**hemAT Heme-based aerotactic transducer HemAT in Bacillus subtilis**

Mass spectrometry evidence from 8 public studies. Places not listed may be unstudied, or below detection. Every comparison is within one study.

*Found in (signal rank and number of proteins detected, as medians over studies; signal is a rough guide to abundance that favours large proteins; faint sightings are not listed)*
• pellicle biofilm  rank 350 of 2500 (1 study)
• cultured cells  rank 620 of 1700 (6 studies, 260 to 900)

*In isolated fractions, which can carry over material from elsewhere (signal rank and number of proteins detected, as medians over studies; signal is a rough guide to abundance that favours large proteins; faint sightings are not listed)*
• cultured cells, cytosol  rank 280 of 1100 (1 study)
• cultured cells, soluble fraction  rank 480 of 1700 (1 study)

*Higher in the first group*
• Bacillus subtilis 168 cells grown in LB | transition phase vs late exponential phase, wild type | 1.7× (n=4)

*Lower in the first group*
• Bacillus subtilis PY79 wild-type cells | 3% ethanol (60 min) vs untreated | 1.5× (n=3)
• Bacillus subtilis PY79 cells with stop codons in rsbRA and rsbS and deletion of other stressosome components vs Bacillus subtilis PY79 wild-type cells | rsbRA and rsbS stop codons with other stressosome component deletions vs wild type, untreated | 1.8× (n=3)
• Bacillus subtilis cultures grown in LB medium at 37 °C | ymcA deletion vs wild type, 60 min after shift to 54 °C | 7.1× (n=3)
• pellicle biofilm of Bacillus subtilis NCIB 3610 | 20 h vs 8 h of biofilm growth | 4.6× (n=3)
• pellicle biofilm of Bacillus subtilis NCIB 3610 | 32 h vs 8 h of biofilm growth | 7.5× (n=3)